Homo sapiens TNR, Tenascin-R

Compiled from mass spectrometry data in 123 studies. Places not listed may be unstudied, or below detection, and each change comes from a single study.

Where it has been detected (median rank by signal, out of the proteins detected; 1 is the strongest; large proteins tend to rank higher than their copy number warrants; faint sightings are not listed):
- CA1 region of hippocampus; rank 36 of 5300 (1 study)
- entorhinal cortex; rank 35 of 4800 (1 study)
- perirhinal cortex; rank 51 of 4900 (1 study)
- premotor cortex; rank 51 of 3700 (1 study)
- meninges; rank 45 of 2400 (1 study)
- amygdala; rank 45 of 1700 (1 study)
- brain; rank 68 of 3200 (6 studies, 32 to 150)
- temporal cortex; rank 93 of 4800 (2 studies, 79 to 110)
- hippocampus; rank 94 of 4100 (4 studies, 41 to 160)
- frontal cortex; rank 96 of 3500 (6 studies, 56 to 110)
- cerebral cortex; rank 110 of 4600 (6 studies, 48 to 470)
- temporal lobe; rank 130 of 3800 (1 study)
- brain parenchyma; rank 55 of 570 (1 study)
- cerebellum; rank 140 of 3700 (5 studies, 57 to 180)
- substantia nigra; rank 130 of 3200 (4 studies, 64 to 350)
- prefrontal cortex; rank 95 of 1600 (3 studies, 82 to 100)
- parietal cortex; rank 140 of 3700 (1 study)
- occipital cortex; rank 160 of 3800 (1 study)
- brain capillary; rank 52 of 390 (1 study)
- medulla oblongata; rank 140 of 2900 (1 study)
- olfactory bulb; rank 150 of 3000 (2 studies, 120 to 180)
- middle temporal gyrus; rank 160 of 3200 (1 study)
- white matter; rank 130 of 2000 (6 studies, 60 to 200)
- motor cortex; rank 160 of 3000 (1 study)
- sensorimotor cortex; rank 170 of 3200 (1 study)
- brainstem; rank 200 of 4000 (1 study)
- hippocampal graft (Homo sapiens with Mus musculus); rank 290 of 7600 (1 study)
- dentate gyrus; rank 240 of 4900 (1 study)
- Purkinje cells; rank 200 of 3400 (1 study)
- spinal cord; rank 120 of 820 (1 study)
- cerebellar cortex; rank 190 of 1500 (1 study)
- dorsolateral prefrontal cortex; rank 340 of 2800 (1 study)
- cerebral arteries; rank 130 of 430 (1 study)
- subplate; rank 370 of 830 (1 study)
- cerebrospinal fluid; rank 440 of 890 (20 studies, middle half 330 to 500)
- aqueous humor; rank 500 of 1100 (3 studies, 460 to 610)
- retina; rank 960 of 4100 (2 studies, 650 to 1300)
- high-grade glioma; rank 910 of 3500 (2 studies, 330 to 1500)
- vitreous humor; rank 380 of 600 (4 studies, 180 to 430)
- neural retina; rank 450 of 810 (1 study)
- glioblastoma tumor; rank 960 of 3100 (1 study)
- cortical organoids; rank 1300 of 5500 (2 studies, 320 to 2300)
- glioblastoma; rank 1200 of 4300 (4 studies, 480 to 6000)
- urine; rank 900 of 2100 (4 studies, 640 to 1700)
- craniopharyngioma; rank 1400 of 3600 (1 study)
- diffuse intrinsic pontine glioma cells; rank 1400 of 3300 (1 study)
- pancreatic neuroendocrine neoplasm; rank 2100 of 7000 (1 study)
- TT cells; rank 2600 of 8100 (1 study)
- cerebral organoids; rank 2500 of 5700 (2 studies, 1500 to 3400)
- medulloblastoma; rank 3100 of 8200 (1 study)
- medulloblastoma tumor; rank 3200 of 8300 (1 study)
- femoral artery; rank 2400 of 3600 (1 study)
- differentiated neural progenitor cells; rank 3200 of 5900 (1 study)
- lung; rank 4500 of 8800 (1 study)
- midbrain organoids; rank 4100 of 6300 (1 study)

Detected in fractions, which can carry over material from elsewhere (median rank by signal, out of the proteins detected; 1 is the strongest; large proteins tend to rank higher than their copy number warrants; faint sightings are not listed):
- angular gyrus, Sarkosyl-soluble fraction; rank 29 of 4000 (1 study)
- angular gyrus, sarkosyl-insoluble fraction; rank 46 of 7500 (1 study)
- Brodmann area 39 cortex, sarkosyl-insoluble fraction; rank 35 of 1200 (1 study)
- prefrontal cortex, small extracellular vesicles; rank 24 of 510 (1 study)
- white matter, extracellular vesicles; rank 91 of 3500 (1 study)
- prefrontal cortex, large extracellular vesicles; rank 55 of 1100 (1 study)
- cerebral cortex, synaptoneurosomes; rank 150 of 5400 (1 study)
- cingulate gyrus, sarkosyl-insoluble fraction; rank 69 of 1100 (1 study)
- cerebral cortex, synaptosomes; rank 67 of 840 (1 study)
- spinal cord, synaptoneurosomes; rank 180 of 5500 (1 study)
- hippocampus, RIPA buffer extract; rank 160 of 4200 (1 study)
- frontal cortex, aggregate-depleted supernatant; rank 110 of 1500 (1 study)
- substantia nigra pars compacta, neuromelanin granules; rank 140 of 1200 (1 study)
- hippocampus, lysis buffer extract; rank 310 of 4300 (1 study)
- cerebral cortex, microvessels; rank 390 of 6100 (1 study)
- middle frontal gyrus, membranes; rank 210 of 1700 (1 study)
- prefrontal cortex, extracellular vesicles; rank 160 of 820 (1 study)
- parietal cortex, extracellular matrix; rank 140 of 590 (1 study)
- frontal cortex, high-speed pellet; rank 190 of 1100 (1 study)
- brain, total lysate; rank 200 of 1100 (1 study)
- frontal cortex, extracellular matrix; rank 190 of 900 (1 study)
- frontal cortex, sarkosyl-insoluble fraction; rank 340 of 2100 (1 study)
- brain, extracellular matrix; rank 270 of 1200 (1 study)
- hippocampus, extracellular vesicles; rank 240 of 870 (1 study)
- cerebrospinal fluid, extracellular vesicles; rank 350 of 1300 (1 study)
- brain, sarkosyl-insoluble fraction; rank 510 of 2500 (1 study)
- cerebral cortex, sarkosyl-insoluble fraction; rank 510 of 1800 (1 study)
- retina, lysis buffer extract; rank 820 of 4400 (1 study)
- retina, RIPA buffer extract; rank 870 of 4600 (1 study)

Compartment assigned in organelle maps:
- endoplasmic reticulum (UniProt gives secreted and extracellular space); iNeurons

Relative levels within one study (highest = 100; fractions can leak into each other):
- TT cells 100
- spinal cord 100, subplate 19, cerebral cortex 11, cerebellar white matter 6, down to striatum 3

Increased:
- 10-week cortical organoids differentiated from human induced pluripotent stem cells vs human induced pluripotent stem cells (UCLiOO017-A-1 line); cortical organoids (IDMA medium) vs undifferentiated iPSCs: quantified only in IDMA organoid (n=3)
- 10-week cortical organoids differentiated from human induced pluripotent stem cells vs human induced pluripotent stem cells (UCLiOO017-A-1 line); cortical organoids (BrainPhys medium) vs undifferentiated iPSCs: quantified only in BrainPhys organoid (n=3)
- human hiPSC-derived Ngn2-induced neurons vs human hiPSCs; Ngn2-induced neurons (18 days) vs hiPSCs: quantified only in iN neurons (n=2)
- human ReNcell neural stem cells differentiated into neurons; day 3 vs day 0 of neuronal induction, 2D culture: 2.8× (n=2)
- human ReNcell neural stem cells differentiated into neurons; day 8 vs day 0 of neuronal induction, 2D culture: 10× (n=2)
- human ReNcell neural stem cells differentiated into neurons; day 18 vs day 0 of neuronal induction, 2D culture: 3.2× (n=2)
- human ReNcell neural stem cells differentiated into neurons; day 3 vs day 0 of neuronal induction, 3D culture: 9.7× (n=2); this study has 2 more such comparisons
- intact dorsal forebrain-enriched telencephalic organoids grown from human H9 embryonic stem cells; day 60 vs day 40: 1.4× (n=3)

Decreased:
- cerebrospinal fluid from human patients; subarachnoid hemorrhage vs control: 1.6× (n=4)
- human pluripotent stem cells differentiating into cerebral organoids; 8 days vs 0 min of differentiation: 2.8× (n=4)

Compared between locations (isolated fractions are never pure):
- extracellular vesicles isolated by density gradient from postmortem brain tissue of individuals with Alzheimer's disease; density fraction 4 (endo-lysosomal-enriched EVs) vs fraction 1 (plasma membrane-enriched EVs): 2.2× lower (n=8)
- Homo sapiens; artery vs adjacent parenchyma, non-demented control: 2× lower (n=4)
- cortical brain tissue of healthy adult humans; isolated cerebral vessels vs bulk cortical tissue: 10× lower (n=4)
- Homo sapiens prefrontal cortex; large EVs vs small EVs, both from non-demented controls: 2.4× lower (n=3, technical repeats)
- formalin-fixed paraffin-embedded mid-gestation human fetal brain tissue (14-16 gestational weeks); spinal cord vs cerebral cortex: 6.9× higher (n=6)